== Heat shock protein 110 (hsp-110), Caenorhabditis elegans ==

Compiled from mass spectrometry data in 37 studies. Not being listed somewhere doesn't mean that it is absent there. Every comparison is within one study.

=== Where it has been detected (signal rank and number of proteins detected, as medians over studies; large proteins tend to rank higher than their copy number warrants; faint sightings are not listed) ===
* embryo — #56 of 1900 (1 study)
* young adult — #110 of 3000 (4 studies, 74 to 190)
* dauer larva — #120 of 3100 (1 study)
* whole animal — #150 of 4300 (5 studies, 28 to 270)
* larva — #140 of 3300 (1 study)
* L4 larva — #190 of 3800 (2 studies, 140 to 230)
* gonad — #150 of 2500 (1 study)
* whole body — #230 of 4700 (11 studies, middle half 100 to 350)
* whole organism — #270 of 3800 (7 studies, 120 to 530)
* whole body (Caenorhabditis elegans with Salmonella enterica) — #79 of 320 (1 study)
* germline — #140 of 720 (1 study)
* gravid adult — #320 of 3400 (1 study)
* whole worm — #210 of 1400 (1 study)
* intestine — #310 of 2100 (1 study)
* adult worm — #430 of 2100 (1 study)

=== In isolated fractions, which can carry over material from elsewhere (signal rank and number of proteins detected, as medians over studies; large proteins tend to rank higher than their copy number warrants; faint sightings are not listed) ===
* whole-animal lysate, insoluble fraction — #120 of 2700 (1 study)
* whole-animal lysate, soluble fraction — #180 of 4000 (1 study)
* whole animal, insoluble fraction — #230 of 3900 (1 study)
* larva, soluble fraction — #140 of 790 (1 study)
* whole animal, polysomes — #450 of 2900 (1 study)
* L4 larva, mitochondria — #870 of 5900 (1 study)

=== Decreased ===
* insoluble protein aggregates from Caenorhabditis elegans; day 6 vs day 0, wild type: 1.8× (n=3)
* whole adult Caenorhabditis elegans worms fed E. coli HT115; tif-1A RNAi vs control RNAi at adult day 12: 1.6× (n=5)

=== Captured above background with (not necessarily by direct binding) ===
* GFP-Trap pull-downs from Caenorhabditis elegans; GCN-1 pull-down vs N2 control: 2.1× (n=3)

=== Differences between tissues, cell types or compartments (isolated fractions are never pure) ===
* Caenorhabditis elegans; gonad vs intestine, single-worm tissue: 2× higher (n=6)
* Caenorhabditis elegans; gonad vs intestine, tissue pooled from five worms: 2.2× higher (n=4)
* Caenorhabditis elegans; gonad vs intestine: 2.5× higher (n=3)